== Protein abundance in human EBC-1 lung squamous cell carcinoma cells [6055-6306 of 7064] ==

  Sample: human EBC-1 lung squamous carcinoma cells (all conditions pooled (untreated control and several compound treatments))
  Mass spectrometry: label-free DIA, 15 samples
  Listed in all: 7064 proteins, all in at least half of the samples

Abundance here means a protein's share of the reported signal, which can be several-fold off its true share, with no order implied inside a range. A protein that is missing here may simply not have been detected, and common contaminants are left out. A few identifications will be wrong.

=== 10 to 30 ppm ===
gene	accession	protein_name
ABL1	P00519	Tyrosine-protein kinase ABL1
ACD	Q96AP0	Adrenocortical dysplasia protein homolog
ACSS1	Q9NUB1	Acetyl-coenzyme A synthetase 2-like, mitochondrial
ADAM8	P78325	Disintegrin and metalloproteinase domain-containing protein 8
AGPAT1	Q99943	1-acyl-sn-glycerol-3-phosphate acyltransferase alpha
AMACR	Q9UHK6	Alpha-methylacyl-CoA racemase
ANKRD13A	Q8IZ07	Ankyrin repeat domain-containing protein 13A
ANKRD46	Q86W74	Ankyrin repeat domain-containing protein 46
ANKZF1	Q9H8Y5	tRNA endonuclease ANKZF1
ARAP3	Q8WWN8	Arf-GAP with Rho-GAP domain, ANK repeat and PH domain-containing protein 3
ARHGEF40	Q8TER5	Rho guanine nucleotide exchange factor 40
ARL14EP	Q8N8R7	ARL14 effector protein
ARSA	P15289	Arylsulfatase A
ATE1	O95260	Arginyl-tRNA--protein transferase 1
ATP11B	Q9Y2G3	Phospholipid-transporting ATPase IF
ATP8B1	O43520	Phospholipid-transporting ATPase IC
B4DGI7	B4DGI7	pyrroline-5-carboxylate reductase
B4GALT5	O43286	Beta-1,4-galactosyltransferase 5
BAP1	Q92560	Ubiquitin carboxyl-terminal hydrolase BAP1
BCOR	Q6W2J9	BCL-6 corepressor
BCORL1	Q5H9F3	BCL-6 corepressor-like protein 1
BLOC1S6	Q9UL45	Biogenesis of lysosome-related organelles complex 1 subunit 6
BNIP2	Q12982	BCL2/adenovirus E1B 19 kDa protein-interacting protein 2
BRAF	P15056	Serine/threonine-protein kinase B-raf
BRCA1	P38398	Breast cancer type 1 susceptibility protein
BRD9	Q9H8M2	Bromodomain-containing protein 9
BRMS1L	Q5PSV4	Breast cancer metastasis-suppressor 1-like protein
BRPF3	Q9ULD4	Bromodomain and PHD finger-containing protein 3
C10orf12	A0PJI9	C10orf12 protein
C18orf21	Q32NC0	UPF0711 protein C18orf21
C1GALT1C1	Q96EU7	C1GALT1-specific chaperone 1
C1RL	Q9NZP8	Complement C1r subcomponent-like protein
CADM4	Q8NFZ8	Cell adhesion molecule 4
CBX6	O95503	Chromobox protein homolog 6
CCDC18	Q5T9S5	Coiled-coil domain-containing protein 18
CD82	P27701	CD82 antigen
CDC45	O75419	Cell division control protein 45 homolog
CDK5RAP1	Q96SZ6	Mitochondrial tRNA methylthiotransferase CDK5RAP1
CDK5RAP2	Q96SN8	CDK5 regulatory subunit-associated protein 2
CENPO	Q9BU64	Centromere protein O
CEP152	O94986	Centrosomal protein of 152 kDa
CEP192	Q8TEP8	Centrosomal protein of 192 kDa
CETN3	O15182	Centrin-3
CHCHD5	Q9BSY4	Coiled-coil-helix-coiled-coil-helix domain-containing protein 5
CHST11	Q9NPF2	Carbohydrate sulfotransferase 11
CLN3	Q13286	Battenin
CNKSR1	Q969H4	Connector enhancer of kinase suppressor of ras 1
COBLL1	Q53SF7	Cordon-bleu protein-like 1
COL18A1	P39060	Collagen alpha-1(XVIII) chain
CPS1	P31327	Carbamoyl-phosphate synthase [ammonia], mitochondrial
CUL7	Q14999	Cullin-7
CYB561D2	O14569	Transmembrane reductase CYB561D2
DCAF10	Q5QP82	DDB1- and CUL4-associated factor 10
DCUN1D3	Q8IWE4	DCN1-like protein 3
DHRS11	Q6UWP2	Dehydrogenase/reductase SDR family member 11
DNLZ	Q5SXM8	DNL-type zinc finger protein
DPH1	Q9BZG8	2-(3-amino-3-carboxypropyl)histidine synthase subunit 1
DYNLT3	P51808	Dynein light chain Tctex-type 3
EHHADH	Q08426	Peroxisomal bifunctional enzyme
ELK3	P41970	ETS domain-containing protein Elk-3
ERLEC1	Q96DZ1	Endoplasmic reticulum lectin 1
ESS2	Q96DF8	Splicing factor ESS-2 homolog
EXOC6	Q8TAG9	Exocyst complex component 6
EXOC6B	Q9Y2D4	Exocyst complex component 6B
EXPH5	Q8NEV8	Exophilin-5
FAM117B	Q6P1L5	Protein FAM117B
FAM120C	Q9NX05	Constitutive coactivator of PPAR-gamma-like protein 2
FAM13A	O94988	Protein FAM13A
FARS2	O95363	Phenylalanine--tRNA ligase, mitochondrial
FAT1	Q14517	Protocadherin Fat 1
FBXL15	Q9H469	F-box/LRR-repeat protein 15
FBXO21	O94952	F-box only protein 21
FEZ2	Q9UHY8	Fasciculation and elongation protein zeta-2
FGD6	Q6ZV73	FYVE, RhoGEF and PH domain-containing protein 6
FIZ1	Q96SL8	Flt3-interacting zinc finger protein 1
GAB2	Q9UQC2	GRB2-associated-binding protein 2
GANC	Q8TET4	Neutral alpha-glucosidase C
GGCX	P38435	Vitamin K-dependent gamma-carboxylase
GJB3	O75712	Gap junction beta-3 protein
GLB1L2	Q8IW92	Beta-galactosidase-1-like protein 2
GNPAT	O15228	Dihydroxyacetone phosphate acyltransferase
GPR39	O43194	G-protein coupled receptor 39
GPRIN1	Q7Z2K8	G protein-regulated inducer of neurite outgrowth 1
GPSM1	Q86YR5	G-protein-signaling modulator 1
GXYLT1	Q4G148	Glucoside xylosyltransferase 1
HASPIN	Q8TF76	Serine/threonine-protein kinase haspin
HDAC6	Q9UBN7	Protein deacetylase HDAC6
HELZ	P42694	Probable helicase with zinc finger domain
HOMER1	Q86YM7	Homer protein homolog 1
ICE1	Q9Y2F5	Little elongation complex subunit 1
ICE2	Q659A1	Little elongation complex subunit 2
IFT140	Q96RY7	Intraflagellar transport protein 140 homolog
IFT20	Q8IY31	Intraflagellar transport protein 20 homolog
IFT43	Q96FT9	Intraflagellar transport protein 43 homolog
ILRUN	Q9H6K1	Protein ILRUN
INO80E	Q8NBZ0	INO80 complex subunit E
IQGAP3	Q86VI3	Ras GTPase-activating-like protein IQGAP3
JUN	P05412	Transcription factor Jun
KAT14	Q9H8E8	Cysteine-rich protein 2-binding protein
KCTD1	Q719H9	BTB/POZ domain-containing protein KCTD1
KDM4B	O94953	Lysine-specific demethylase 4B
KIF20B	Q96Q89	Kinesin-like protein KIF20B
KLC3	Q6P597	Kinesin light chain 3
KLF4	O43474	Krueppel-like factor 4
KMT2C	Q8NEZ4	Histone-lysine N-methyltransferase 2C
KNOP1	Q1ED39	Lysine-rich nucleolar protein 1
KRIT1	O00522	Krev interaction trapped protein 1
L3MBTL3	Q96JM7	Lethal(3)malignant brain tumor-like protein 3
LAMB2	P55268	Laminin subunit beta-2
LENG9	Q96B70	Leukocyte receptor cluster member 9
LIMD2	Q9BT23	LIM domain-containing protein 2
LIMK1	P53667	LIM domain kinase 1
LPCAT2	Q7L5N7	Lysophosphatidylcholine acyltransferase 2
LSM1	O15116	U6 snRNA-associated Sm-like protein LSm1
MAB21L4	Q08AI8	Protein mab-21-like 4
MAML1	Q92585	Mastermind-like protein 1
MAN2B2	Q9Y2E5	Epididymis-specific alpha-mannosidase
MAP4K5	Q9Y4K4	Mitogen-activated protein kinase kinase kinase kinase 5
MARVELD1	Q9BSK0	MARVEL domain-containing protein 1
MED13	Q9UHV7	Mediator of RNA polymerase II transcription subunit 13
MED9	Q9NWA0	Mediator of RNA polymerase II transcription subunit 9
METTL17	Q9H7H0	Ribosome assembly protein METTL17, mitochondrial
METTL9	Q9H1A3	Protein-L-histidine N-pros-methyltransferase
MFN1	Q8IWA4	Mitofusin-1
MICA	Q29983	MHC class I polypeptide-related sequence A
MID1IP1	Q9NPA3	Mid1-interacting protein 1
MIF4GD	A9UHW6	MIF4G domain-containing protein
MIGA1	Q8NAN2	Mitoguardin 1
MMACHC	Q9Y4U1	Cyanocobalamin reductase / alkylcobalamin dealkylase
MRTFA	Q969V6	Myocardin-related transcription factor A
MTARC2	Q969Z3	Mitochondrial amidoxime reducing component 2
MZT1	Q08AG7	Mitotic-spindle organizing protein 1
NAT14	Q8WUY8	Probable N-acetyltransferase 14
NBEAL2	Q6ZNJ1	Neurobeachin-like protein 2
NOCT	Q9UK39	Nocturnin
NR2C2AP	Q86WQ0	Nuclear receptor 2C2-associated protein
NUF2	Q9BZD4	Kinetochore protein Nuf2
ODR4	Q5SWX8	Protein odr-4 homolog
OTUD5	Q96G74	OTU domain-containing protein 5
P3H2	Q8IVL5	Prolyl 3-hydroxylase 2
PATZ1	Q9HBE1	POZ-, AT hook-, and zinc finger-containing protein 1
PAX9	P55771	Paired box protein Pax-9
PCDH7	O60245	Protocadherin-7
PCMTD2	Q9NV79	Protein-L-isoaspartate O-methyltransferase domain-containing protein 2
PCYOX1L	Q8NBM8	Prenylcysteine oxidase 1-like
PDCD7	Q8N8D1	Programmed cell death protein 7
PDE4D	Q08499	3',5'-cyclic-AMP phosphodiesterase 4D
PDSS2	Q86YH6	All trans-polyprenyl-diphosphate synthase PDSS2
PGGT1B	P53609	Geranylgeranyl transferase type-1 subunit beta
PIGBOS1	A0A0B4J2F0	Protein PIGBOS1
PIGW	Q7Z7B1	Glucosaminyl-phosphatidylinositol-acyltransferase PIGW
PIK3R1	P27986	Phosphatidylinositol 3-kinase regulatory subunit alpha
PKIB	Q9C010	cAMP-dependent protein kinase inhibitor beta
PLEKHA1	Q9HB21	Pleckstrin homology domain-containing family A member 1
PLXNB1	O43157	Plexin-B1
PNPLA4	P41247	Patatin-like phospholipase domain-containing protein 4
POC5	Q8NA72	Centrosomal protein POC5
POLR3B	Q9NW08	DNA-directed RNA polymerase III subunit RPC2
PPM1H	Q9ULR3	Protein phosphatase 1H
PRDM2	Q13029	PR domain zinc finger protein 2
PRKCH	P24723	Protein kinase C eta type
PRMT3	O60678	Protein arginine N-methyltransferase 3
PRR36	Q9H6K5	Proline-rich protein 36
PRUNE1	Q86TP1	Exopolyphosphatase PRUNE1
QSER1	Q2KHR3	Glutamine and serine-rich protein 1
RAB4A	P20338	Ras-related protein Rab-4A
RAD54B	Q9Y620	DNA repair and recombination protein RAD54B
RASSF7	Q02833	Ras association domain-containing protein 7
RAVER2	E9PE10	Ribonucleoprotein, PTB binding 2
RCE1	Q9Y256	CAAX prenyl protease 2
RHBDD2	Q6NTF9	Rhomboid domain-containing protein 2
RINT1	Q6NUQ1	RAD50-interacting protein 1
RIOK2	Q9BVS4	Serine/threonine-protein kinase RIO2
RNASEH1	O60930	Ribonuclease H1
RTKN	Q9BST9	Rhotekin
SAPCD2	Q86UD0	Suppressor APC domain-containing protein 2
SDHAF1	A6NFY7	Succinate dehydrogenase assembly factor 1, mitochondrial
SENP6	Q9GZR1	Sentrin-specific protease 6
SIK2	Q9H0K1	Serine/threonine-protein kinase SIK2
SIK3	Q9Y2K2	Serine/threonine-protein kinase SIK3
SLC25A19	Q9HC21	Mitochondrial thiamine pyrophosphate carrier
SLC25A25	Q6KCM7	Mitochondrial adenyl nucleotide antiporter SLC25A25
SLC39A1	Q9NY26	Zinc transporter ZIP1
SLC9A7	Q96T83	Sodium/hydrogen exchanger 7
SMG7	Q92540	Nonsense-mediated mRNA decay factor SMG7
SMURF2	Q9HAU4	E3 ubiquitin-protein ligase SMURF2
SNRNP48	Q6IEG0	U11/U12 small nuclear ribonucleoprotein 48 kDa protein
SNTB1	Q13884	Beta-1-syntrophin
SNX11	Q9Y5W9	Sorting nexin-11
SOCS6	O14544	Suppressor of cytokine signaling 6
STOM	P27105	Stomatin
SYTL1	Q8IYJ3	Synaptotagmin-like protein 1
TAB3	Q8N5C8	TGF-beta-activated kinase 1 and MAP3K7-binding protein 3
TCEA2	Q15560	Transcription elongation factor A protein 2
TDG	Q13569	G/T mismatch-specific thymine DNA glycosylase
TEAD3	Q99594	Transcriptional enhancer factor TEF-5
TEX2	Q8IWB9	Testis-expressed protein 2
TEX30	Q5JUR7	Testis-expressed protein 30
TFE3	P19532	Transcription factor E3
TFPT	P0C1Z6	TCF3 fusion partner
TGFBRAP1	Q8WUH2	Transforming growth factor-beta receptor-associated protein 1
TIGD2	Q4W5G0	Tigger transposable element-derived protein 2
TMC5	Q6UXY8	Transmembrane channel-like protein 5
TMEM128	Q5BJH2	Transmembrane protein 128
TMEM132A	Q24JP5	Transmembrane protein 132A
TMEM184A	Q6ZMB5	Transmembrane protein 184A
TMEM44	Q2T9K0	Transmembrane protein 44
TNFRSF21	O75509	Tumor necrosis factor receptor superfamily member 21
TNRC6A	Q8NDV7	Trinucleotide repeat-containing gene 6A protein
TOP3B	O95985	DNA topoisomerase 3-beta-1
TOR2A	Q5JU69	Torsin-2A
TP53BP2	Q13625	Apoptosis-stimulating of p53 protein 2
TPRG1L	Q5T0D9	Tumor protein p63-regulated gene 1-like protein
TRAPPC2	P0DI81	Trafficking protein particle complex subunit 2
TRIM44	Q96DX7	Tripartite motif-containing protein 44
TRIM65	Q6PJ69	E3 ubiquitin-protein ligase TRIM65
TRIP12	A0A6Q8PHK0	E3 ubiquitin-protein ligase
TRNAU1AP	Q9NX07	tRNA selenocysteine 1-associated protein 1
TSC1	Q92574	Hamartin
TTC33	Q6PID6	Tetratricopeptide repeat protein 33
TTC39C	Q8N584	Tetratricopeptide repeat protein 39C
TYSND1	Q2T9J0	Peroxisomal leader peptide-processing protease
UBP1	Q9NZI7	Upstream-binding protein 1
UBR2	Q8IWV8	E3 ubiquitin-protein ligase UBR2
UFSP2	Q9NUQ7	Ufm1-specific protease 2
ULBP2	Q9BZM5	UL16-binding protein 2
USP38	Q8NB14	Ubiquitin carboxyl-terminal hydrolase 38
VSTM2L	Q96N03	V-set and transmembrane domain-containing protein 2-like protein
WDCP	Q9H6R7	WD repeat and coiled-coil-containing protein
WDR54	Q9H977	WD repeat-containing protein 54
WDR59	Q6PJI9	GATOR2 complex protein WDR59
WDR6	Q9NNW5	tRNA (34-2'-O)-methyltransferase regulator WDR6
WDR62	O43379	WD repeat-containing protein 62
WDTC1	Q8N5D0	WD and tetratricopeptide repeats protein 1
WWP1	Q9H0M0	NEDD4-like E3 ubiquitin-protein ligase WWP1
YAF2	Q8IY57	YY1-associated factor 2
ZBTB10	Q96DT7	Zinc finger and BTB domain-containing protein 10
ZBTB33	Q86T24	Transcriptional regulator Kaiso
ZC3H10	Q96K80	Zinc finger CCCH domain-containing protein 10
ZCCHC9	Q8N567	Zinc finger CCHC domain-containing protein 9
ZDHHC3	Q9NYG2	Palmitoyltransferase ZDHHC3
ZFHX3	Q15911	Zinc finger homeobox protein 3
ZFX	P17010	Zinc finger X-chromosomal protein
ZNF276	Q8N554	Zinc finger protein 276
ZNF277	Q9NRM2	Zinc finger protein 277
ZNF362	Q5T0B9	Zinc finger protein 362
ZNF516	Q92618	Zinc finger protein 516
ZNF644	Q9H582	Zinc finger protein 644
ZNF691	Q5VV52	Zinc finger protein 691
ZNRF2	Q8NHG8	E3 ubiquitin-protein ligase ZNRF2
ZRSR2	Q15696	U2 small nuclear ribonucleoprotein auxiliary factor 35 kDa subunit-related protein 2
ZZZ3	Q8IYH5	ZZ-type zinc finger-containing protein 3